Whole-cell proteome of clinical Escherichia coli isolates grown without antibiotics (1 to 411 of 1234)

Clinical Escherichia coli isolates carrying a variety of resistance mechanisms against beta-lactams, aminoglycosides and fluoroquinolones were grown in broth without antibiotic pressure, and their proteins were digested and analysed by shotgun mass spectrometry. Proteins were identified against a database built from the isolates' own sequenced and annotated genomes, so the profile combines many genetically distinct strains rather than one reference strain.

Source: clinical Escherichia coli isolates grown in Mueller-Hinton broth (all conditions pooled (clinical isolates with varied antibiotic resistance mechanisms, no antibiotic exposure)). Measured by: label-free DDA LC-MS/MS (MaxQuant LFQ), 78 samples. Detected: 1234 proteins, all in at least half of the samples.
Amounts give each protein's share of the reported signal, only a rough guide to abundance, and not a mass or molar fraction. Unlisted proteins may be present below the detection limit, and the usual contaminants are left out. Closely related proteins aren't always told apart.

PFBPECIA_02526 (Outer membrane protein A): 3.7%; JEEKBHCJ_01925 (Formate acetyltransferase 1): 2.9%; PNPLODAB_03384 (60 kDa chaperonin): 2.3%; PNPLODAB_01016 (Glyceraldehyde-3-phosphate dehydrogenase A): 2.3%; PNPLODAB_03388 (Aspartate ammonia-lyase): 2.1%; PNPLODAB_00319 (DNA protection during starvation protein): 2%; PNPLODAB_01795 (Enolase): 1.9%; PNPLODAB_02865 (Elongation factor G): 1.8%; JBBMELNE_01818 (Glutamate decarboxylase beta): 1.7%; PNPLODAB_03483 (Aldehyde-alcohol dehydrogenase): 1.6%; PNPLODAB_02456 (Autonomous glycyl radical cofactor): 1.5%; PNPLODAB_02253 (Chaperone protein DnaK): 1.4%; PNPLODAB_00509 (Alkyl hydroperoxide reductase C): 1.2%; PNPLODAB_01642 (Phosphoglycerate kinase): 1.1%; PFBPECIA_01621 (Chaperone protein ClpB): 0.88%; PNPLODAB_04312 (ATP synthase subunit beta): 0.81%; PNPLODAB_04442 (Elongation factor Tu 2): 0.79%; PNPLODAB_00217 (30S ribosomal protein S1): 0.74%; LIMOMFPF_04320 (50S ribosomal protein L5): 0.72%; MGPNOCHN_02430 (Pyruvate dehydrogenase E1 component): 0.7%; PNPLODAB_04310 (ATP synthase subunit alpha): 0.69%; PNPLODAB_04253 (30S ribosomal protein S3): 0.69%; PNPLODAB_04447 (50S ribosomal protein L10): 0.68%; PFBPECIA_03745 (Fructose-bisphosphate aldolase class 2): 0.67%; PNPLODAB_00140 (NAD(P)H dehydrogenase (quinone)): 0.66%; PNPLODAB_02145 (Acetate kinase): 0.65%; JLHPLACJ_03547 (Malate dehydrogenase): 0.65%; PNPLODAB_04462 (DNA-binding protein HU-alpha): 0.64%; JLHPLACJ_03996 (DNA-directed RNA polymerase subunit beta): 0.62%; JLHPLACJ_02600 (Phosphate acetyltransferase): 0.58%.
PNPLODAB_04250 (50S ribosomal protein L2): 0.57%; PNPLODAB_03908 (Triosephosphate isomerase): 0.57%; PNPLODAB_02357 (Dihydrolipoyl dehydrogenase): 0.57%; PNPLODAB_04264 (30S ribosomal protein S5): 0.57%; PNPLODAB_04446 (50S ribosomal protein L1): 0.54%; PNPLODAB_02408 (30S ribosomal protein S2): 0.53%; PNPLODAB_02409 (Elongation factor Ts): 0.52%; PNPLODAB_04449 (DNA-directed RNA polymerase subunit beta): 0.5%; OKDCKLBA_00016 (L-asparaginase 2): 0.5%; PNPLODAB_02866 (30S ribosomal protein S7): 0.49%; PNPLODAB_03371 (Fumarate reductase flavoprotein subunit): 0.48%; PFBPECIA_03093 (Trigger factor): 0.48%; PNPLODAB_03050 (Acid stress chaperone HdeB): 0.48%; PNPLODAB_02248 (Transaldolase B): 0.47%; PNPLODAB_01137 (Superoxide dismutase): 0.47%; PNPLODAB_03322 (50S ribosomal protein L9): 0.46%; PNPLODAB_04252 (50S ribosomal protein L22): 0.46%; PNPLODAB_04246 (30S ribosomal protein S10): 0.45%; PNPLODAB_04262 (50S ribosomal protein L6): 0.45%; PNPLODAB_04272 (DNA-directed RNA polymerase subunit alpha): 0.42%; PNPLODAB_04271 (30S ribosomal protein S4): 0.39%; CEJHCKJO_02240 (PFL-like enzyme TdcE): 0.39%; JLHPLACJ_04476 (Cysteine synthase A): 0.39%; MDKIONIE_00673 (Lysine--tRNA ligase, heat inducible): 0.38%; PFBPECIA_04270 (Transketolase 1): 0.38%; PNPLODAB_04269 (30S ribosomal protein S13): 0.37%; PFBPECIA_04388 (Phosphoenolpyruvate-protein phosphotransferase): 0.37%; PNPLODAB_03880 (Catalase-peroxidase): 0.36%; PFBPECIA_03061 (Chaperone protein HtpG): 0.36%; PNPLODAB_02525 (Inosine-5-monophosphate dehydrogenase): 0.35%.
PNPLODAB_03480 (DNA-binding protein H-NS): 0.35%; CKAKOHDH_00774 (Pyruvate kinase I): 0.35%; PNPLODAB_04482 (30S ribosomal protein S16): 0.35%; JIOIMHAJ_02961 (Maltodextrin phosphorylase): 0.34%; PNPLODAB_04247 (50S ribosomal protein L3): 0.34%; NBFEBOLO_01301 (Dihydrolipoyllysine-residue acetyltransferase component of pyruvate dehydrogenase complex): 0.33%; NBFEBOLO_03212 (Fumarate hydratase class I, anaerobic): 0.33%; PNPLODAB_03092 (Maltose-binding periplasmic protein): 0.33%; PNPLODAB_02923 (Phosphoenolpyruvate carboxykinase (ATP)): 0.32%; PNPLODAB_02485 (Serine hydroxymethyltransferase): 0.32%; PNPLODAB_03449 (Ribose-phosphate pyrophosphokinase): 0.31%; PNPLODAB_00014 (Isocitrate dehydrogenase): 0.3%; PNPLODAB_01298 (50S ribosomal protein L13): 0.3%; PNPLODAB_03348 (Adenylosuccinate synthetase): 0.29%; PNPLODAB_00374 (Galactokinase): 0.29%; PNPLODAB_04448 (50S ribosomal protein L7/L12): 0.28%; PFBPECIA_02239 (Glutamine--fructose-6-phosphate aminotransferase [isomerizing]): 0.28%; PNPLODAB_03629 (Universal stress protein F): 0.27%; PNPLODAB_04254 (50S ribosomal protein L16): 0.27%; MGPNOCHN_01078 (Phosphoenolpyruvate synthase): 0.26%; PNPLODAB_02172 (3-oxoacyl-[acyl-carrier-protein] synthase 1): 0.26%; JBBMELNE_04280 (50S ribosomal protein L4): 0.26%; PNPLODAB_04399 (Glutamine synthetase): 0.26%; OFFKKPFB_01488 (Aconitate hydratase B): 0.25%; DEDMECEF_03076 (6-phosphogluconate dehydrogenase, decarboxylating): 0.25%; PNPLODAB_00507 (Universal stress protein UP12): 0.25%; PFBPECIA_03341 (Dihydrolipoyllysine-residue succinyltransferase component of 2-oxoglutarate dehydrogenase complex): 0.24%; PNPLODAB_03385 (10 kDa chaperonin): 0.24%; PNPLODAB_03030 (Universal stress protein A): 0.24%; PFBPECIA_04037 (UDP-glucose 4-epimerase): 0.24%.
KFGCNKFC_00298 (2-oxoglutarate dehydrogenase E1 component): 0.24%; PNPLODAB_00399 (Cytochrome bd-I ubiquinol oxidase subunit 1): 0.24%; JBBMELNE_02970 (Acid stress chaperone HdeA): 0.23%; PFBPECIA_00104 (Pyruvate kinase II): 0.23%; MGPNOCHN_04090 (Maltoporin): 0.23%; PNPLODAB_00411 (Citrate synthase): 0.23%; PNPLODAB_03573 (Enoyl-[acyl-carrier-protein] reductase): 0.23%; PNPLODAB_03211 (Inducible lysine decarboxylase): 0.22%; PFBPECIA_04478 (50S ribosomal protein L24): 0.22%; PNPLODAB_04255 (50S ribosomal protein L29): 0.22%; MEFJKFNE_00654 (Succinate--CoA ligase): 0.22%; PNPLODAB_01524 (Hydrogenase-2 large chain): 0.21%; PNPLODAB_00320 (Glutamine-binding periplasmic protein): 0.21%; PNPLODAB_00900 (Bacterial non-heme ferritin): 0.21%; OFFKKPFB_04395 (Cytosol non-specific dipeptidase): 0.2%; MDKIONIE_00796 (Glucose-6-phosphate isomerase): 0.2%; PNPLODAB_04266 (50S ribosomal protein L15): 0.2%; HMIIFDGB_02929 (Aldose 1-epimerase): 0.2%; MGPNOCHN_02218 (Glycine dehydrogenase (decarboxylating)): 0.2%; PNPLODAB_00232 (Serine--tRNA ligase): 0.2%; PNPLODAB_00407 (Succinate dehydrogenase flavoprotein subunit): 0.2%; PFBPECIA_01374 (Translation initiation factor IF-2): 0.19%; OGBIEJAG_03395 (Alkyl hydroperoxide reductase subunit F): 0.19%; PNPLODAB_04445 (50S ribosomal protein L11): 0.19%; PNPLODAB_04273 (50S ribosomal protein L17): 0.19%; MCCOJDHE_01357 (Aspartate aminotransferase): 0.19%; PNPLODAB_02595 (PTS system glucose-specific EIIA component): 0.19%; PNPLODAB_04257 (50S ribosomal protein L14): 0.18%; PNPLODAB_02526 (GMP synthase [glutamine-hydrolyzing]): 0.18%; OFFKKPFB_02409 (Alanine--tRNA ligase): 0.18%.
PNPLODAB_01151 (Outer membrane lipoprotein SlyB): 0.18%; PNPLODAB_03325 (30S ribosomal protein S6): 0.17%; JCJOCBMM_04187 (Outer membrane protein slp): 0.17%; MFDHIIPA_02188 (Threonine--tRNA ligase): 0.17%; BGFAJFMK_03617 (Succinate--CoA ligase): 0.17%; GFGBHCPP_02265 (Polyribonucleotide nucleotidyltransferase): 0.17%; PNPLODAB_02221 (Purine nucleoside phosphorylase DeoD-type): 0.17%; PNPLODAB_04494 (Ribosome-associated inhibitor A): 0.17%; PNPLODAB_02334 (Cell division protein FtsZ): 0.17%; MGPNOCHN_03517 (Ribose import binding protein RbsB): 0.17%; PNPLODAB_03323 (30S ribosomal protein S18): 0.16%; PNPLODAB_01055 (Osmotically-inducible putative lipoprotein OsmE): 0.16%; NBFEBOLO_03518 (2,3-bisphosphoglycerate-independent phosphoglycerate mutase): 0.16%; PNPLODAB_03487 (Periplasmic oligopeptide-binding protein): 0.16%; PNPLODAB_02872 (FKBP-type peptidyl-prolyl cis-trans isomerase FkpA): 0.16%; OACBGGFD_01570 (Thiol peroxidase): 0.16%; PNPLODAB_03280 (2-iminobutanoate/2-iminopropanoate deaminase): 0.16%; MFDHIIPA_01460 (Malonyl CoA-acyl carrier protein transacylase): 0.16%; PNPLODAB_04485 (50S ribosomal protein L19): 0.16%; KNFHFIEF_04043 (Osmotically-inducible protein Y): 0.15%; PNPLODAB_04231 (Bacterioferritin): 0.15%; PNPLODAB_00225 (Formate acetyltransferase 1): 0.15%; PFBPECIA_03060 (Adenylate kinase): 0.15%; PNPLODAB_02240 (Aerobic respiration control protein ArcA): 0.14%; OFFKKPFB_00678 (Putative glucose-6-phosphate 1-epimerase): 0.14%; PNPLODAB_01411 (putative protein YqjD): 0.14%; PNPLODAB_02038 (50S ribosomal protein L25): 0.14%; PFBPECIA_03369 (Peptidoglycan-associated lipoprotein): 0.14%; PNPLODAB_01116 (Major outer membrane prolipoprotein Lpp): 0.14%; PNPLODAB_01794 (CTP synthase): 0.14%.
PNPLODAB_00644 (DNA-binding protein HU-beta): 0.13%; PNPLODAB_01300 (Stringent starvation protein A): 0.13%; PNPLODAB_02411 (Ribosome-recycling factor): 0.13%; PNPLODAB_01911 (putative protein YgaU): 0.13%; PNPLODAB_02261 (30S ribosomal protein S20): 0.13%; PNPLODAB_01356 (30S ribosomal protein S15): 0.13%; PNPLODAB_04260 (30S ribosomal protein S14): 0.13%; BFNDCOEE_01493 (Outer membrane protein C): 0.13%; PNPLODAB_02220 (Phosphopentomutase): 0.13%; PNPLODAB_01395 (L-threonine dehydratase catabolic TdcB): 0.13%; PNPLODAB_01215 (Putative selenoprotein YdfZ): 0.13%; PNPLODAB_03654 (Transcription termination factor Rho): 0.13%; PNPLODAB_03378 (hypothetical protein): 0.13%; IIPAOFGN_04228 (Proline--tRNA ligase): 0.12%; PFBPECIA_04234 (Fumarate reductase iron-sulfur subunit): 0.12%; OGBIEJAG_01131 (2-dehydro-3-deoxyphosphooctonate aldolase): 0.12%; HOMAGLGO_01099 (Valine--tRNA ligase): 0.12%; KNFHFIEF_03705 (Fructose-bisphosphate aldolase class 1): 0.12%; PNPLODAB_00645 (Lon protease): 0.12%; PNPLODAB_04261 (30S ribosomal protein S8): 0.12%; PNPLODAB_04251 (30S ribosomal protein S19): 0.12%; PNPLODAB_00055 (3-oxoacyl-[acyl-carrier-protein] synthase 2): 0.12%; PNPLODAB_03653 (Thioredoxin 1): 0.12%; PNPLODAB_00475 (Leucine--tRNA ligase): 0.12%; PNPLODAB_03877 (Glycerol dehydrogenase): 0.12%; PNPLODAB_03891 (50S ribosomal protein L31): 0.12%; OFFKKPFB_02399 (S-ribosylhomocysteine lyase): 0.12%; PNPLODAB_00141 (putative protein YccJ): 0.12%; BGFAJFMK_01168 (Aspartate--ammonia ligase): 0.12%; MGFGECDL_00279 (PTS system mannose-specific EIIAB component): 0.12%.
OFFKKPFB_02946 (ADP-L-glycero-D-manno-heptose-6-epimerase): 0.12%; PNPLODAB_04256 (30S ribosomal protein S17): 0.12%; PFBPECIA_01454 (Biotin carboxylase): 0.12%; PNPLODAB_01075 (Translation initiation factor IF-3): 0.12%; PNPLODAB_04308 (ATP synthase subunit b): 0.12%; NDKOGNOP_00543 (NADP-dependent malic enzyme): 0.12%; NDKOGNOP_03669 (Glycine--tRNA ligase beta subunit): 0.12%; PNPLODAB_00317 (Outer membrane protein X): 0.11%; NBFEBOLO_04106 (Formate dehydrogenase-O major subunit): 0.11%; PNPLODAB_03911 (ATP-dependent 6-phosphofructokinase isozyme 1): 0.11%; PNPLODAB_02867 (30S ribosomal protein S12): 0.11%; PNPLODAB_02003 (D-galactose-binding periplasmic protein): 0.11%; PNPLODAB_01299 (30S ribosomal protein S9): 0.11%; PNPLODAB_02547 (Phosphoribosylaminoimidazole-succinocarboxamide synthase): 0.11%; PNPLODAB_00061 (50S ribosomal protein L32): 0.11%; PNPLODAB_01399 (Putative reactive intermediate deaminase TdcF): 0.11%; PNPLODAB_02191 (hypothetical protein): 0.11%; PNPLODAB_04270 (30S ribosomal protein S11): 0.11%; BDBEODDP_00139 (NADH-quinone oxidoreductase subunit G): 0.11%; PFBPECIA_03726 (Aminomethyltransferase): 0.11%; PNPLODAB_03500 (Outer membrane protein W): 0.11%; OFFKKPFB_03168 (Asparagine synthetase B [glutamine-hydrolyzing]): 0.11%; PNPLODAB_02597 (Phosphocarrier protein HPr): 0.11%; PNPLODAB_00500 (Citrate lyase alpha chain): 0.11%; NDKOGNOP_00641 (Phosphoribosylformylglycinamidine synthase): 0.11%; PNPLODAB_02775 (50S ribosomal protein L33): 0.11%; PNPLODAB_03616 (Universal stress protein E): 0.1%; PFBPECIA_04871 (Energy-dependent translational throttle protein EttA): 0.1%; OKDCKLBA_00876 (Isoleucine--tRNA ligase): 0.1%; PNPLODAB_01442 (30S ribosomal protein S21): 0.1%.
HMIIFDGB_02358 (Citrate lyase acyl carrier protein): 0.099%; NBFEBOLO_00347 (Dimethyl sulfoxide reductase DmsA): 0.098%; PFBPECIA_04334 (Transcription termination/antitermination protein NusG): 0.097%; PNPLODAB_02536 (Uracil phosphoribosyltransferase): 0.096%; PNPLODAB_01474 (Outer membrane protein TolC): 0.095%; MCCOJDHE_03999 (2,3,4,5-tetrahydropyridine-2,6-dicarboxylate N-succinyltransferase): 0.095%; PNPLODAB_04311 (ATP synthase gamma chain): 0.095%; PNPLODAB_03896 (ATP-dependent protease ATPase subunit HslU): 0.095%; PNPLODAB_02418 (Chaperone protein Skp): 0.093%; NBFEBOLO_02210 (Peptidyl-prolyl cis-trans isomerase D): 0.093%; PNPLODAB_00622 (Multidrug efflux pump subunit AcrA): 0.092%; PNPLODAB_00376 (2,3-bisphosphoglycerate-dependent phosphoglycerate mutase): 0.092%; PNPLODAB_01343 (ATP-dependent zinc metalloprotease FtsH): 0.091%; PNPLODAB_02788 (DNA-directed RNA polymerase subunit omega): 0.091%; PNPLODAB_00198 (Asparagine--tRNA ligase): 0.091%; ELGGPMEP_03928 (Ribonuclease E): 0.091%; JBBMELNE_03617 (Outer membrane protein A): 0.09%; PNPLODAB_02751 (Protein-export protein SecB): 0.09%; NDKOGNOP_04942 (Aspartate--tRNA ligase): 0.089%; KFGCNKFC_03897 (Glucose-1-phosphatase): 0.089%; PNPLODAB_04265 (50S ribosomal protein L30): 0.088%; JLHPLACJ_03599 (Aconitate hydratase A): 0.088%; PNPLODAB_00647 (ATP-dependent Clp protease proteolytic subunit): 0.088%; MGPNOCHN_02524 (Formate dehydrogenase H): 0.088%; PNPLODAB_03899 (Cell division protein ZapB): 0.087%; PNPLODAB_04263 (50S ribosomal protein L18): 0.087%; PNPLODAB_02883 (cAMP-activated global transcriptional regulator CRP): 0.086%; NBFEBOLO_01565 (Phenylalanine--tRNA ligase beta subunit): 0.086%; PNPLODAB_02759 (2-amino-3-ketobutyrate coenzyme A ligase): 0.085%; CEJHCKJO_01878 (Protein YdgA): 0.085%.
JLHPLACJ_04113 (Outer membrane porin protein OmpD): 0.085%; HOMAGLGO_02097 (Tyrosine--tRNA ligase): 0.085%; PNPLODAB_01080 (Integration host factor subunit alpha): 0.084%; PNPLODAB_02544 (4-hydroxy-tetrahydrodipicolinate synthase): 0.084%; PNPLODAB_00658 (hypothetical protein): 0.083%; IPCPDEOA_03828 (Protein GrpE): 0.082%; BGFAJFMK_00767 (3-oxoacyl-[acyl-carrier-protein] reductase FabG): 0.081%; JEMBJNCM_04332 (Bifunctional purine biosynthesis protein PurH): 0.081%; OKDCKLBA_00667 (Glutamine--tRNA ligase): 0.079%; PNPLODAB_00216 (Integration host factor subunit beta): 0.079%; PFBPECIA_03115 (6,7-dimethyl-8-ribityllumazine synthase): 0.078%; PFBPECIA_01375 (Transcription termination/antitermination protein NusA): 0.078%; PNPLODAB_02417 (Outer membrane protein assembly factor BamA): 0.078%; PNPLODAB_02545 (Outer membrane protein assembly factor BamC): 0.078%; PNPLODAB_03291 (Fructose-1,6-bisphosphatase class 1): 0.078%; PFBPECIA_04134 (Uridine phosphorylase): 0.076%; PNPLODAB_03479 (UTP--glucose-1-phosphate uridylyltransferase): 0.076%; MFDHIIPA_04244 (Galactose-1-phosphate uridylyltransferase): 0.076%; PNPLODAB_02425 (Acetyl-coenzyme A carboxylase carboxyl transferase subunit alpha): 0.075%; PNPLODAB_01279 (Rod shape-determining protein MreB): 0.074%; PNPLODAB_02776 (50S ribosomal protein L28): 0.074%; PNPLODAB_02086 (Ribonucleoside-diphosphate reductase 1 subunit alpha): 0.073%; NBFEBOLO_01693 (KHG/KDPG aldolase): 0.072%; PNPLODAB_00430 (Phosphoglucomutase): 0.072%; PNPLODAB_04309 (ATP synthase subunit delta): 0.072%; MDKIONIE_03245 (Ribosome-binding ATPase YchF): 0.071%; PNPLODAB_01673 (Lysine--tRNA ligase): 0.071%; PNPLODAB_02134 (NADH-quinone oxidoreductase subunit C/D): 0.071%; PNPLODAB_01622 (S-adenosylmethionine synthase): 0.07%; NBFEBOLO_03265 (Oligopeptidase A): 0.07%.
PNPLODAB_01874 (Protein RecA): 0.07%; PNPLODAB_00085 (Glutaredoxin 2): 0.07%; PNPLODAB_04313 (ATP synthase epsilon chain): 0.069%; OFFKKPFB_02132 (RNA polymerase sigma factor RpoD): 0.069%; PNPLODAB_04400 (GTP-binding protein TypA/BipA): 0.069%; PNPLODAB_02143 (hypothetical protein): 0.068%; OKDCKLBA_01912 (Peptidyl-prolyl cis-trans isomerase B): 0.068%; HOMAGLGO_03154 (ATP-dependent Clp protease ATP-binding subunit ClpA): 0.067%; EILPMHKM_00266 (hypothetical protein): 0.067%; JIOIMHAJ_00065 (Hydrogenase-1 large chain): 0.067%; PNPLODAB_01651 (Ribose-5-phosphate isomerase A): 0.064%; OFFKKPFB_01990 (Glyoxalase ElbB): 0.064%; PNPLODAB_01335 (50S ribosomal protein L21): 0.064%; NDKOGNOP_01519 (Phosphoenolpyruvate carboxylase): 0.063%; PNPLODAB_02843 (DNA gyrase subunit B): 0.063%; PNPLODAB_03413 (Septum site-determining protein MinD): 0.063%; PFBPECIA_04204 (Thioredoxin reductase): 0.062%; PNPLODAB_02132 (NADH-quinone oxidoreductase subunit F): 0.062%; PNPLODAB_04248 (50S ribosomal protein L4): 0.061%; PNPLODAB_02083 (DNA gyrase subunit A): 0.061%; PNPLODAB_02584 (putative deferrochelatase/peroxidase YfeX): 0.06%; NBFEBOLO_03037 (Glutamate--tRNA ligase): 0.06%; JEEKBHCJ_02271 (Glutamate-1-semialdehyde 2,1-aminomutase): 0.06%; OACBGGFD_00222 (Deoxyribose-phosphate aldolase): 0.059%; PNPLODAB_03296 (Inorganic pyrophosphatase): 0.059%; PNPLODAB_03742 (Xaa-Pro dipeptidase): 0.058%; PNPLODAB_01139 (Glutaredoxin 4): 0.058%; PNPLODAB_00056 (Acyl carrier protein): 0.057%; NDKOGNOP_02036 (hypothetical protein): 0.057%; PNPLODAB_02874 (FKBP-type peptidyl-prolyl cis-trans isomerase SlyD): 0.057%.
PNPLODAB_01340 (Transcription elongation factor GreA): 0.056%; KJLMEHHG_00501 (Glutaminase 1): 0.056%; PNPLODAB_00391 (Protein TolB): 0.056%; PFBPECIA_04785 (hypothetical protein): 0.056%; PNPLODAB_02963 (Aspartate-semialdehyde dehydrogenase): 0.056%; HOMAGLGO_02552 (Peptidase T): 0.055%; PNPLODAB_02114 (1,4-dihydroxy-2-naphthoyl-CoA synthase): 0.054%; PNPLODAB_01624 (Biosynthetic arginine decarboxylase): 0.054%; PNPLODAB_00406 (Succinate dehydrogenase iron-sulfur subunit): 0.054%; PNPLODAB_02500 (Cysteine desulfurase IscS): 0.054%; OFFKKPFB_03227 (Methionine--tRNA ligase): 0.054%; JLHPLACJ_03202 (Lactaldehyde reductase): 0.054%; PNPLODAB_01493 (Protein YgiW): 0.053%; NBFEBOLO_01281 (Protein translocase subunit SecA): 0.051%; NDKOGNOP_00606 (Peptidase B): 0.051%; OKDCKLBA_02547 (Ribonuclease R): 0.051%; OFFKKPFB_01278 (putative hydrolase YcaC): 0.051%; PNPLODAB_00019 (Adenylosuccinate lyase): 0.051%; PNPLODAB_01510 (Alcohol dehydrogenase YqhD): 0.05%; PNPLODAB_01455 (Bifunctional protein HldE): 0.05%; PNPLODAB_01296 (Inner membrane protein YhcB): 0.05%; PNPLODAB_02386 (RNA polymerase-binding transcription factor DksA): 0.05%; PNPLODAB_02542 (Peroxiredoxin Bcp): 0.049%; OFFKKPFB_00829 (putative glutamate/gamma-aminobutyrate antiporter): 0.049%; PNPLODAB_00434 (Flavodoxin 1): 0.049%; PNPLODAB_01521 (Hydrogenase-2 small chain): 0.049%; PFBPECIA_04679 (putative glutamate/gamma-aminobutyrate antiporter): 0.049%; PNPLODAB_04359 (Peroxiredoxin OsmC): 0.048%; PNPLODAB_01336 (50S ribosomal protein L27): 0.048%; PNPLODAB_00435 (Ferric uptake regulation protein): 0.048%.
PNPLODAB_00348 (Molybdenum cofactor biosynthesis protein B): 0.047%; PNPLODAB_01293 (Malate dehydrogenase): 0.047%; PNPLODAB_02404 (hypothetical protein): 0.047%; NDKOGNOP_03444 (Glutathione S-transferase GstA): 0.047%; PFBPECIA_02551 (Aminopeptidase N): 0.047%; MGPNOCHN_01177 (Protein YdgH): 0.046%; PNPLODAB_03102 (hypothetical protein): 0.046%; MDKIONIE_03376 (Bifunctional protein PutA): 0.046%; PNPLODAB_01217 (NADP-dependent 3-hydroxy acid dehydrogenase YdfG): 0.046%; GDGAFJPJ_00999 (Oxidoreductase UcpA): 0.045%; HOMAGLGO_01932 (Soluble pyridine nucleotide transhydrogenase): 0.045%; PNPLODAB_02904 (Tryptophan--tRNA ligase): 0.045%; PNPLODAB_01277 (putative acrylyl-CoA reductase AcuI): 0.044%; PFBPECIA_04187 (Phosphoserine aminotransferase): 0.044%; PNPLODAB_03266 (Cytosol aminopeptidase): 0.044%; BDBEODDP_02162 (Fumarate hydratase class I, aerobic): 0.044%; PNPLODAB_00364 (6-phosphogluconolactonase): 0.044%; NDKOGNOP_01323 (3(2),5-bisphosphate nucleotidase CysQ): 0.044%; IGDEAAFK_00744 (Respiratory nitrate reductase 1 alpha chain): 0.044%; PNPLODAB_03350 (Modulator of FtsH protease HflC): 0.043%; MCCOJDHE_02011 (PFL-like enzyme TdcE): 0.043%; BDBEODDP_00352 (3-mercaptopyruvate sulfurtransferase): 0.043%; PNPLODAB_00042 (hypothetical protein): 0.043%; JCJOCBMM_01732 (Histidine--tRNA ligase): 0.043%; MGPNOCHN_01954 (2,5-diketo-D-gluconic acid reductase A): 0.042%; PNPLODAB_03640 (hypothetical protein): 0.042%; PFBPECIA_00937 (Nucleoside diphosphate kinase): 0.042%; PFBPECIA_00107 (Glucose-6-phosphate 1-dehydrogenase): 0.042%; PFBPECIA_02876 (D-alanyl-D-alanine carboxypeptidase DacC): 0.042%; OFFKKPFB_01244 (Putative ABC transporter arginine-binding protein 2): 0.042%.
JAPEBFAC_00447 (Curved DNA-binding protein): 0.042%; PNPLODAB_04361 (Stationary-phase-induced ribosome-associated protein): 0.041%; NDKOGNOP_03802 (Oxygen-insensitive NAD(P)H nitroreductase): 0.041%; PFBPECIA_01712 (Glucose-1-phosphate adenylyltransferase): 0.041%; IGDEAAFK_00249 (Selenide, water dikinase): 0.041%; PNPLODAB_00736 (hypothetical protein): 0.041%; PNPLODAB_00832 (Inhibitor of vertebrate lysozyme): 0.04%; MGPNOCHN_00452 (Pyruvate dehydrogenase [ubiquinone]): 0.04%; PNPLODAB_03035 (Glutathione reductase): 0.039%; FKDCCENF_02756 (D-alanine--D-alanine ligase A): 0.039%; PFBPECIA_04268 (Agmatinase): 0.039%; MCCOJDHE_02286 (Thiosulfate sulfurtransferase PspE): 0.039%; BDBEODDP_03865 (Modulator of FtsH protease HflK): 0.039%; PNPLODAB_00646 (ATP-dependent Clp protease ATP-binding subunit ClpX): 0.039%; PNPLODAB_01078 (Phenylalanine--tRNA ligase alpha subunit): 0.038%; PNPLODAB_03383 (hypothetical protein): 0.038%; MCCOJDHE_03523 (Glycerol kinase): 0.038%; KJLMEHHG_00147 (NAD-dependent dihydropyrimidine dehydrogenase subunit PreT): 0.038%; AJLOPILI_00061 (hypothetical protein): 0.038%; PNPLODAB_02925 (Transcriptional regulatory protein OmpR): 0.037%; JIOIMHAJ_03718 (Protein HemX): 0.037%; OKDCKLBA_00280 (Formate hydrogenlyase subunit 5): 0.037%; PNPLODAB_00978 (Cold shock-like protein CspC): 0.037%; PNPLODAB_02000 (NAD-dependent dihydropyrimidine dehydrogenase subunit PreA): 0.037%; PNPLODAB_03130 (Single-stranded DNA-binding protein): 0.037%; PNPLODAB_00485 (D-alanyl-D-alanine carboxypeptidase DacA): 0.037%; OGBIEJAG_04410 (DNA-binding protein StpA): 0.037%; MHOJBANN_00681 (26 kDa periplasmic immunogenic protein): 0.037%; PNPLODAB_00059 (3-oxoacyl-[acyl-carrier-protein] synthase 3): 0.037%; PFBPECIA_00932 (hypothetical protein): 0.037%.
PNPLODAB_00331 (putative protein YbiB): 0.036%; MDKIONIE_03716 (Protein GrpE): 0.036%; NDKOGNOP_00837 (Carbamoyl-phosphate synthase large chain): 0.036%; OGBIEJAG_03812 (Purine nucleoside phosphoramidase): 0.036%; PFBPECIA_00129 (RNA chaperone ProQ): 0.036%; KFGCNKFC_02642 (Protein/nucleic acid deglycase 1): 0.036%; JEMBJNCM_00648 (Pyridoxine 5-phosphate synthase): 0.035%; NDKOGNOP_00581 (Phosphoribosylformylglycinamidine cyclo-ligase): 0.035%; PNPLODAB_02087 (Ribonucleoside-diphosphate reductase 1 subunit beta): 0.035%; PNPLODAB_02515 (4-hydroxy-3-methylbut-2-en-1-yl diphosphate synthase (flavodoxin)): 0.035%; GDGAFJPJ_00796 (Mannose-6-phosphate isomerase): 0.035%; OKDCKLBA_04147 (Glutaredoxin 3): 0.035%; PNPLODAB_03380 (Elongation factor P): 0.035%; OFFKKPFB_02657 (4-alpha-glucanotransferase): 0.035%; PNPLODAB_01877 (Carbon storage regulator): 0.034%; JBBMELNE_03132 (DNA polymerase I): 0.034%; MCCOJDHE_03029 (Threonine synthase): 0.034%; PNPLODAB_00450 (Glucosamine-6-phosphate deaminase): 0.034%; OFFKKPFB_00629 (ATP-dependent 6-phosphofructokinase isozyme 2): 0.034%; PNPLODAB_00464 (PhoH-like protein): 0.033%; MDKIONIE_02310 (putative tRNA/rRNA methyltransferase YfiF): 0.033%.

The outer membrane protein OmpA leads the list, followed by glycolytic enzymes, chaperones, translation factors and ribosomal proteins, as expected for a growing Gram-negative bacterium. Fermentative enzymes such as formate acetyltransferase, its glycyl radical cofactor and aldehyde-alcohol dehydrogenase rank high, as do the starvation protein Dps and the acid-stress chaperone HdeB, which points to oxygen-limited, late-phase cultures. Values are each protein's share of the total measured intensity, not absolute amounts. Because the isolates differ genetically, proteins encoded by only some strains may be represented unevenly.